**Drosophila melanogaster Dmel\CG6432 – Acyl-CoA synthetase short-chain family member 3, mitochondrial**

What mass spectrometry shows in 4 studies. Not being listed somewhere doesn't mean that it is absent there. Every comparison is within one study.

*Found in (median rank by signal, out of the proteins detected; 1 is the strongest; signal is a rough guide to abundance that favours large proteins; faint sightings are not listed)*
• whole body; rank 1100 of 4300 (2 studies)
• prepupa; rank 1800 of 6900 (1 study)
• larva; rank 1600 of 5000 (1 study)

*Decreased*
• POLγ exonuclease-deficient mtDNA mutator vs tamas wild-type control — whole third instar Drosophila melanogaster larvae — 1.8-fold (n=4)